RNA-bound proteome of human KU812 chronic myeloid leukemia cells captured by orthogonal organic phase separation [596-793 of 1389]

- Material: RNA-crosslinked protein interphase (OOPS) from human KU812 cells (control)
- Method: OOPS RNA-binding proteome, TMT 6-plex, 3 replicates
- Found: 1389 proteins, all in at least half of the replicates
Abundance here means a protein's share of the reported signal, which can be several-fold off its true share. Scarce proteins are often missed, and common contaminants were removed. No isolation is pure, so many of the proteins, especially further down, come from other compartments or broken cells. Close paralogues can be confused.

| rank | gene name | protein | amount (%) |
| --- | --- | --- | --- |
| 596 | PRPF31 | U4/U6 small nuclear ribonucleoprotein Prp31 | 0.032 |
| 597 | SUGP2 | SURP and G-patch domain-containing protein 2 | 0.032 |
| 598 | SAR1A | Small COPII coat GTPase SAR1A | 0.032 |
| 599 | HMBS | hydroxymethylbilane synthase | 0.032 |
| 600 | ERP44 | Endoplasmic reticulum protein 44 | 0.032 |
| 601 | TSR1 | Pre-rRNA-processing protein TSR1 homolog | 0.031 |
| 602 | RPS15A | Small ribosomal subunit protein uS8 | 0.031 |
| 603 | BZW1 | eIF5-mimic protein 2 | 0.031 |
| 604 | ACTA1 | Actin, alpha skeletal muscle | 0.031 |
| 605 | DCTN2 | Dynactin subunit 2 | 0.031 |
| 606 | CMBL | Carboxymethylenebutenolidase homolog | 0.031 |
| 607 | PSMC5 | Proteasome 26S subunit, ATPase 5 | 0.031 |
| 608 | GNS | N-acetylglucosamine-6-sulfatase | 0.031 |
| 609 | SEC62 | Translocation protein SEC62 | 0.031 |
| 610 | MDH1 | Malate dehydrogenase, cytoplasmic | 0.031 |
| 611 | RRP12 | RRP12-like protein | 0.031 |
| 612 | RRP1B | Ribosomal RNA processing protein 1 homolog B | 0.031 |
| 613 | NUFIP2 | FMR1-interacting protein NUFIP2 | 0.031 |
| 614 | UCHL5 | Ubiquitin carboxyl-terminal hydrolase isozyme L5 | 0.03 |
| 615 | ESF1 | ESF1 homolog | 0.03 |
| 616 | ASAH1 | ceramidase | 0.03 |
| 617 | CBS | Cystathionine beta-synthase | 0.03 |
| 618 | PRDX5 | Peroxiredoxin-5, mitochondrial | 0.03 |
| 619 | SART3 | Spliceosome associated factor 3, U4/U6 recycling protein | 0.03 |
| 620 | PPP1R12A | Protein phosphatase 1 regulatory subunit 12A | 0.03 |
| 621 | AKAP8 | A-kinase anchor protein 8 | 0.03 |
| 622 | FARSB | Phenylalanine--tRNA ligase beta subunit | 0.03 |
| 623 | BAG6 | Large proline-rich protein BAG6 | 0.03 |
| 624 | BRD4 | Bromodomain-containing protein 4 | 0.03 |
| 625 | SBDS | Ribosome maturation protein SBDS | 0.029 |
| 626 | PPT2 | Lysosomal thioesterase PPT2 | 0.029 |
| 627 | RSRC2 | Arginine/serine-rich coiled-coil protein 2 | 0.029 |
| 628 | MPP1 | 55 kDa erythrocyte membrane protein | 0.029 |
| 629 | SF3B6 | Splicing factor 3B subunit 6 | 0.029 |
| 630 | RRS1 | Ribosome biogenesis regulatory protein homolog | 0.029 |
| 631 | SLIRP | SRA stem-loop-interacting RNA-binding protein, mitochondrial | 0.029 |
| 632 | CHCHD3 | Coiled-coil-helix-coiled-coil-helix domain containing 3 | 0.029 |
| 633 | NDUFB10 | NADH dehydrogenase [ubiquinone] 1 beta subcomplex subunit 10 | 0.029 |
| 634 | SEC63 | Translocation protein SEC63 homolog | 0.029 |
| 635 | MRPL43 | Large ribosomal subunit protein mL43 | 0.029 |
| 636 | MYH10 | Myosin-10 | 0.029 |
| 637 | PDAP1 | 28 kDa heat- and acid-stable phosphoprotein | 0.029 |
| 638 | CTSC | Cathepsin C | 0.029 |
| 639 | HNRNPCL1 | Heterogeneous nuclear ribonucleoprotein C-like 1 | 0.029 |
| 640 | CYB5B | Cytochrome b5 type B | 0.029 |
| 641 | PSMD12 | 26S proteasome non-ATPase regulatory subunit 12 | 0.029 |
| 642 | RBM17 | Splicing factor 45 | 0.029 |
| 643 | A0A0J9YW13 | RNA-binding protein 8A | 0.029 |
| 644 | RAD23B | UV excision repair protein RAD23 homolog B | 0.028 |
| 645 | NARS1 | Asparagine--tRNA ligase, cytoplasmic | 0.028 |
| 646 | DNAJC2 | DnaJ homolog subfamily C member 2 | 0.028 |
| 647 | RIF1 | Telomere-associated protein RIF1 | 0.028 |
| 648 | CAT | Catalase | 0.028 |
| 649 | IDH3A | Isocitrate dehydrogenase (NAD(+)) 3 catalytic subunit alpha | 0.028 |
| 650 | NKAP | NFKB activating protein | 0.027 |
| 651 | LSM14B | Protein LSM14 homolog B | 0.027 |
| 652 | COMT | Catechol O-methyltransferase | 0.027 |
| 653 | EIF4E | Eukaryotic translation initiation factor 4E | 0.027 |
| 654 | ZNF622 | Cytoplasmic 60S subunit biogenesis factor ZNF622 | 0.027 |
| 655 | MDC1 | Mediator of DNA damage checkpoint protein 1 | 0.027 |
| 656 | GATD3B | Putative glutamine amidotransferase-like class 1 domain-containing protein 3B, mitochondrial | 0.027 |
| 657 | FCGR2A | Low affinity immunoglobulin gamma Fc region receptor II-a | 0.027 |
| 658 | SRP9 | Signal recognition particle 9 kDa protein | 0.027 |
| 659 | AK4 | Adenylate kinase 4, mitochondrial | 0.027 |
| 660 | GART | Trifunctional purine biosynthetic protein adenosine-3 | 0.027 |
| 661 | RPL10A | Large ribosomal subunit protein uL1 | 0.027 |
| 662 | SF1 | Splicing factor 1 | 0.027 |
| 663 | PPA2 | Inorganic pyrophosphatase 2, mitochondrial | 0.027 |
| 664 | AKAP8L | A-kinase anchoring protein 8 like | 0.027 |
| 665 | WDR43 | WD repeat-containing protein 43 | 0.027 |
| 666 | CEP131 | Centrosomal protein of 131 kDa | 0.026 |
| 667 | RBM22 | Pre-mRNA-splicing factor RBM22 | 0.026 |
| 668 | FKBP3 | Peptidyl-prolyl cis-trans isomerase FKBP3 | 0.026 |
| 669 | CKAP5 | Cytoskeleton-associated protein 5 | 0.026 |
| 670 | DYNC1LI1 | Cytoplasmic dynein 1 light intermediate chain 1 | 0.026 |
| 671 | EMP3 | Epithelial membrane protein 3 | 0.026 |
| 672 | CDKN2AIP | CDKN2A-interacting protein | 0.026 |
| 673 | ADAR | Double-stranded RNA-specific adenosine deaminase | 0.025 |
| 674 | CPD | Carboxypeptidase D | 0.025 |
| 675 | LARP4B | La-related protein 4B | 0.025 |
| 676 | TRNAU1AP | tRNA selenocysteine 1-associated protein 1 | 0.025 |
| 677 | MRPS5 | Small ribosomal subunit protein uS5m | 0.025 |
| 678 | ACAT1 | Acetyl-CoA acetyltransferase 1 | 0.025 |
| 679 | PPIL4 | Peptidyl-prolyl cis-trans isomerase-like 4 | 0.025 |
| 680 | GNL3 | Guanine nucleotide-binding protein-like 3 | 0.025 |
| 681 | GPATCH4 | G patch domain-containing protein 4 | 0.025 |
| 682 | HINT1 | Adenosine 5'-monophosphoramidase HINT1 | 0.025 |
| 683 | MRPS7 | Small ribosomal subunit protein uS7m | 0.025 |
| 684 | STRBP | Spermatid perinuclear RNA-binding protein | 0.025 |
| 685 | SNRPA | U1 small nuclear ribonucleoprotein A | 0.025 |
| 686 | MRPL57 | Large ribosomal subunit protein mL63 | 0.025 |
| 687 | PNO1 | RNA-binding protein PNO1 | 0.025 |
| 688 | UBXN1 | UBX domain-containing protein 1 | 0.025 |
| 689 | MRPS23 | Small ribosomal subunit protein mS23 | 0.025 |
| 690 | NDUFS3 | NADH dehydrogenase [ubiquinone] iron-sulfur protein 3, mitochondrial | 0.025 |
| 691 | TWSG1 | Twisted gastrulation protein homolog 1 | 0.025 |
| 692 | LSM2 | U6 snRNA-associated Sm-like protein LSm2 | 0.025 |
| 693 | MEPCE | 7SK snRNA methylphosphate capping enzyme | 0.024 |
| 694 | DHRS2 | Dehydrogenase/reductase SDR family member 2, mitochondrial | 0.024 |
| 695 | LSM14A | Protein LSM14 homolog A | 0.024 |
| 696 | ECHS1 | Enoyl-CoA hydratase, mitochondrial | 0.024 |
| 697 | SNRPD3 | Small nuclear ribonucleoprotein Sm D3 | 0.024 |
| 698 | PPIL1 | Peptidyl-prolyl cis-trans isomerase-like 1 | 0.024 |
| 699 | PSMC3 | 26S proteasome regulatory subunit 6A | 0.024 |
| 700 | GDI2 | Rab GDP dissociation inhibitor beta | 0.024 |
| 701 | S100A4 | Protein S100-A4 | 0.024 |
| 702 | PES1 | Pescadillo homolog | 0.024 |
| 703 | SOD2 | Superoxide dismutase [Mn], mitochondrial | 0.024 |
| 704 | PSMA5 | Proteasome subunit alpha type-5 | 0.024 |
| 705 | RFC2 | Replication factor C subunit 2 | 0.024 |
| 706 | TNPO1 | Transportin-1 | 0.023 |
| 707 | SGTA | Small glutamine rich tetratricopeptide repeat co-chaperone alpha | 0.023 |
| 708 | ACO2 | Aconitate hydratase, mitochondrial | 0.023 |
| 709 | MRPS31 | Small ribosomal subunit protein mS31 | 0.023 |
| 710 | CYB5R3 | cytochrome-b5 reductase | 0.023 |
| 711 | CCDC59 | Thyroid transcription factor 1-associated protein 26 | 0.023 |
| 712 | NSFL1C | NSFL1 cofactor p47 | 0.023 |
| 713 | MCAM | Cell surface glycoprotein MUC18 | 0.023 |
| 714 | GLO1 | Lactoylglutathione lyase | 0.023 |
| 715 | CCDC47 | PAT complex subunit CCDC47 | 0.023 |
| 716 | UTP11 | Probable U3 small nucleolar RNA-associated protein 11 | 0.023 |
| 717 | GNL3L | G protein nucleolar 3 like | 0.023 |
| 718 | H0YHG0 | DnaJ homolog subfamily C member 14 | 0.023 |
| 719 | UQCRFS1 | Cytochrome b-c1 complex subunit Rieske, mitochondrial | 0.023 |
| 720 | PSME1 | Proteasome activator complex subunit 1 | 0.023 |
| 721 | SNRPD1 | Small nuclear ribonucleoprotein Sm D1 | 0.023 |
| 722 | AKR1A1 | Aldo-keto reductase family 1 member A1 | 0.023 |
| 723 | GAR1 | H/ACA ribonucleoprotein complex subunit 1 | 0.023 |
| 724 | ATAD3A | ATPase family AAA domain-containing protein 3A | 0.023 |
| 725 | PUS1 | Pseudouridine synthase 1 | 0.023 |
| 726 | RPL36A | Ribosomal protein L36a | 0.023 |
| 727 | GCLM | Glutamate--cysteine ligase regulatory subunit | 0.023 |
| 728 | PPIH | Peptidyl-prolyl cis-trans isomerase | 0.022 |
| 729 | STAU2 | Double-stranded RNA-binding protein Staufen homolog 2 | 0.022 |
| 730 | PHF14 | PHD finger protein 14 | 0.022 |
| 731 | DNAJA2 | DnaJ homolog subfamily A member 2 | 0.022 |
| 732 | PACSIN2 | Protein kinase C and casein kinase substrate in neurons 2 | 0.022 |
| 733 | ATXN2 | Ataxin 2 | 0.022 |
| 734 | RPL28 | Large ribosomal subunit protein eL28 | 0.022 |
| 735 | UBAC1 | Ubiquitin-associated domain-containing protein 1 | 0.022 |
| 736 | CCDC9 | Coiled-coil domain containing 9 | 0.022 |
| 737 | AK2 | Adenylate kinase 2, mitochondrial | 0.022 |
| 738 | PRDX3 | Thioredoxin-dependent peroxide reductase, mitochondrial | 0.022 |
| 739 | PSIP1 | PC4 and SFRS1-interacting protein | 0.022 |
| 740 | DARS1 | Aspartate--tRNA ligase, cytoplasmic | 0.022 |
| 741 | AATF | Apoptosis antagonizing transcription factor | 0.022 |
| 742 | SMARCC1 | SWI/SNF complex subunit SMARCC1 | 0.022 |
| 743 | CHCHD4 | Mitochondrial intermembrane space import and assembly protein 40 | 0.022 |
| 744 | PPT1 | Palmitoyl-protein thioesterase 1 | 0.021 |
| 745 | GRB2 | Growth factor receptor-bound protein 2 | 0.021 |
| 746 | CSE1L | Exportin-2 | 0.021 |
| 747 | BRD9 | Bromodomain-containing protein 9 | 0.021 |
| 748 | PSME3 | Proteasome activator subunit 3 | 0.021 |
| 749 | HMGB3 | High mobility group protein B3 | 0.021 |
| 750 | CDK11A | Cyclin-dependent kinase 11A | 0.021 |
| 751 | ALDH1A2 | Aldehyde dehydrogenase 1 family member A2 | 0.021 |
| 752 | GMPS | GMP synthase [glutamine-hydrolyzing] | 0.021 |
| 753 | CLNS1A | Methylosome subunit pICln | 0.021 |
| 754 | THOC2 | THO complex subunit 2 | 0.021 |
| 755 | CMPK1 | UMP-CMP kinase | 0.021 |
| 756 | LMAN1 | Protein ERGIC-53 | 0.021 |
| 757 | HPRT1 | Hypoxanthine-guanine phosphoribosyltransferase | 0.021 |
| 758 | PPHLN1 | Periphilin-1 | 0.02 |
| 759 | FTL | Ferritin light chain | 0.02 |
| 760 | NAMPT | Nicotinamide phosphoribosyltransferase | 0.02 |
| 761 | GLRX3 | Glutaredoxin-3 | 0.02 |
| 762 | HSP90AB2P | Putative heat shock protein HSP 90-beta 2 | 0.02 |
| 763 | CASC3 | Protein CASC3 | 0.02 |
| 764 | ACP1 | Low molecular weight phosphotyrosine protein phosphatase | 0.02 |
| 765 | IMP4 | IMP U3 small nucleolar ribonucleoprotein 4 | 0.02 |
| 766 | SSX2 | Protein SSX2 | 0.02 |
| 767 | SH3GLB2 | SH3 domain containing GRB2 like, endophilin B2 | 0.02 |
| 768 | STK25 | Serine/threonine-protein kinase 25 | 0.02 |
| 769 | MAT2A | S-adenosylmethionine synthase isoform type-2 | 0.02 |
| 770 | RPL9 | Large ribosomal subunit protein uL6 | 0.02 |
| 771 | DKC1 | Dyskerin pseudouridine synthase 1 | 0.02 |
| 772 | NCSTN | Nicastrin | 0.02 |
| 773 | GALE | UDP-glucose 4-epimerase | 0.02 |
| 774 | TIA1 | TIA1 cytotoxic granule associated RNA binding protein | 0.02 |
| 775 | HNRNPH2 | Heterogeneous nuclear ribonucleoprotein H2 | 0.02 |
| 776 | CYC1 | Cytochrome c1, heme protein, mitochondrial | 0.019 |
| 777 | TOMM70 | Mitochondrial import receptor subunit TOM70 | 0.019 |
| 778 | MRPL38 | Large ribosomal subunit protein mL38 | 0.019 |
| 779 | SPOUT1 | 28S rRNA (uridine-N(3))-methyltransferase | 0.019 |
| 780 | SRP14 | Signal recognition particle 14 kDa protein | 0.019 |
| 781 | CDV3 | Protein CDV3 homolog | 0.019 |
| 782 | CTNND1 | Catenin delta 1 | 0.019 |
| 783 | KRR1 | KRR1 small subunit processome component homolog | 0.019 |
| 784 | SNRPD2 | Small nuclear ribonucleoprotein Sm D2 | 0.019 |
| 785 | AP3B1 | AP-3 complex subunit beta | 0.019 |
| 786 | MCM6 | DNA replication licensing factor MCM6 | 0.019 |
| 787 | NTPCR | Cancer-related nucleoside-triphosphatase | 0.019 |
| 788 | BAZ1B | Tyrosine-protein kinase BAZ1B | 0.019 |
| 789 | RBBP6 | E3 ubiquitin-protein ligase RBBP6 | 0.019 |
| 790 | MAP1B | Microtubule-associated protein 1B | 0.019 |
| 791 | ECI2 | Enoyl-CoA delta isomerase 2 | 0.019 |
| 792 | PDS5A | Sister chromatid cohesion protein PDS5 homolog A | 0.019 |
| 793 | SHFL | Shiftless antiviral inhibitor of ribosomal frameshifting | 0.018 |